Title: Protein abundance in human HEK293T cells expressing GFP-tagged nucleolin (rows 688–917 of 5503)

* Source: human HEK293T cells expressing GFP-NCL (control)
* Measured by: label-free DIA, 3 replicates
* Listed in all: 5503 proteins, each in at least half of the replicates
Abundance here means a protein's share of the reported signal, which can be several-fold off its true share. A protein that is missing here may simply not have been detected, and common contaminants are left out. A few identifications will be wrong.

688. PSMB7	0.025%
689. TIMM23	0.025%
690. GLOD4	0.025%
691. RPS20	0.025%
692. CDK5RAP1	0.025%
693. HMGB3	0.025%
694. FKBP5	0.025%
695. UBAP2L	0.025%
696. NDUFS2	0.025%
697. DCTN1	0.025%
698. PSMD1	0.025%
699. HDLBP	0.025%
700. AMOT	0.025%
701. SRP72	0.025%
702. RPL34	0.025%
703. ALDH9A1	0.025%
704. PSMC1	0.025%
705. MTREX	0.025%
706. TPT1	0.025%
707. PDCD6IP	0.025%
708. IRS4	0.025%
709. FAM98A	0.025%
710. RPA1	0.025%
711. IDH3A	0.025%
712. EIF3H	0.024%
713. PGRMC2	0.024%
714. MAP4	0.024%
715. NPM3	0.024%
716. DCTN2	0.024%
717. GSPT1	0.024%
718. CDK1	0.024%
719. PSMD14	0.024%
720. TSFM	0.024%
721. HNRNPH2	0.024%
722. RAB21	0.024%
723. EIF1	0.024%
724. RPL11	0.024%
725. TRMT112	0.024%
726. EDC4	0.024%
727. OXSR1	0.024%
728. ISYNA1	0.024%
729. ZNF207	0.024%
730. NANS	0.024%
731. RAD23B	0.024%
732. GCN1	0.024%
733. ACTR3	0.024%
734. HDGF	0.023%
735. EIF3L	0.023%
736. CCAR2	0.023%
737. PSMA5	0.023%
738. TXNL1	0.023%
739. BYSL	0.023%
740. BUB3	0.023%
741. GMPPB	0.023%
742. HAT1	0.023%
743. PPA1	0.023%
744. NUDT5	0.023%
745. TAB1	0.023%
746. SRI	0.023%
747. TMEM33	0.023%
748. EIF3M	0.023%
749. NAMPT	0.023%
750. SUPT5H	0.023%
751. UBE2G1	0.023%
752. NSF	0.023%
753. IQGAP1	0.023%
754. EZR	0.023%
755. SYPL1	0.023%
756. HYOU1	0.023%
757. SRP9	0.023%
758. DIS3	0.023%
759. RO60	0.023%
760. RPL38	0.023%
761. DDX20	0.023%
762. ECHS1	0.023%
763. MTHFD1L	0.023%
764. FKBP7	0.023%
765. GNB2	0.023%
766. ENSA	0.023%
767. DDX42	0.023%
768. BTF3	0.023%
769. PBDC1	0.023%
770. RPS27	0.023%
771. LTA4H	0.023%
772. SEC23A	0.023%
773. SNRPC	0.023%
774. ALDH7A1	0.023%
775. EXOSC2	0.023%
776. MAPRE1	0.022%
777. HSPB1	0.022%
778. CALU	0.022%
779. FKBP2	0.022%
780. USP14	0.022%
781. MACROH2A1	0.022%
782. CSDE1	0.022%
783. SNU13	0.022%
784. GTPBP1	0.022%
785. PEPD	0.022%
786. BPNT1	0.022%
787. DHFR	0.022%
788. CUL4B	0.022%
789. DDX47	0.022%
790. FAF2	0.022%
791. GTF3C5	0.022%
792. TRMT10C	0.022%
793. SPTAN1	0.022%
794. RFC2	0.022%
795. AP3B1	0.022%
796. RBM14	0.022%
797. SMCHD1	0.022%
798. HK2	0.022%
799. ANXA6	0.022%
800. PRPF40A	0.022%
801. GLRX5	0.022%
802. CPOX	0.022%
803. MTCH2	0.022%
804. GDI1	0.022%
805. PGP	0.022%
806. DDX39A	0.021%
807. ALDH1B1	0.021%
808. DSP	0.021%
809. LARP1	0.021%
810. PIN1	0.021%
811. PLEC	0.021%
812. ECI1	0.021%
813. PSMD8	0.021%
814. NUP98	0.021%
815. P4HB	0.021%
816. SMC4	0.021%
817. ISOC1	0.021%
818. ATAD3A	0.021%
819. GNAI3	0.021%
820. PWP2	0.021%
821. USP5	0.021%
822. NAP1L4	0.021%
823. PYCR2	0.021%
824. ELOC	0.021%
825. CSTF3	0.021%
826. FBXO3	0.021%
827. TLN1	0.021%
828. SLC25A3	0.021%
829. PFKP	0.021%
830. THOC3	0.021%
831. CCDC47	0.021%
832. USP10	0.021%
833. TOP2B	0.021%
834. PGLS	0.021%
835. ABCE1	0.021%
836. NOB1	0.021%
837. PSMC4	0.021%
838. UCHL5	0.021%
839. DNM1L	0.021%
840. TRIP13	0.021%
841. SNW1	0.021%
842. NEFL	0.021%
843. VCL	0.021%
844. LONP1	0.021%
845. EEF1B2	0.021%
846. CLUH	0.021%
847. DNAAF5	0.021%
848. IARS2	0.021%
849. NOLC1	0.02%
850. HMGCS1	0.02%
851. EIF2S2	0.02%
852. CHD4	0.02%
853. SORD	0.02%
854. LASP1	0.02%
855. FHL1	0.02%
856. SMARCC1	0.02%
857. DNAJA3	0.02%
858. TCERG1	0.02%
859. SF3B2	0.02%
860. MDN1	0.02%
861. NOP2	0.02%
862. UBE3C	0.02%
863. CFDP1	0.02%
864. EGFP	0.02%
865. HNRNPUL1	0.02%
866. UCHL1	0.02%
867. SRP68	0.02%
868. MCTS1	0.02%
869. ANKRD17	0.02%
870. ADH5	0.02%
871. CYC1	0.02%
872. FTSJ3	0.02%
873. COMT	0.02%
874. USP39	0.02%
875. CSTF2	0.02%
876. COPZ1	0.02%
877. HARS1	0.02%
878. UBXN7	0.02%
879. RPL35A	0.02%
880. DNAJB6	0.02%
881. SLC25A12	0.02%
882. CLINT1	0.02%
883. GYS1	0.019%
884. BMS1	0.019%
885. PTMS	0.019%
886. POLR1C	0.019%
887. SUMO2	0.019%
888. POLE	0.019%
889. SRSF10	0.019%
890. NCAPD2	0.019%
891. RAB2A	0.019%
892. UBE2S	0.019%
893. SMARCA4	0.019%
894. SLC25A13	0.019%
895. PUF60	0.019%
896. MRPS17	0.019%
897. FUBP3	0.019%
898. ARPC5	0.019%
899. NUP50	0.019%
900. DNMT1	0.019%
901. SEC24C	0.019%
902. MAT2B	0.019%
903. SNRPD2	0.019%
904. VAT1	0.019%
905. HSPBP1	0.019%
906. TRIP12	0.019%
907. ARPC5L	0.019%
908. UQCRC2	0.019%
909. GPX1	0.019%
910. GORASP2	0.019%
911. TBL3	0.019%
912. AP3D1	0.019%
913. RNPEP	0.019%
914. SMC2	0.019%
915. TOP1	0.019%
916. PSMB3	0.019%
917. ABCB10	0.019%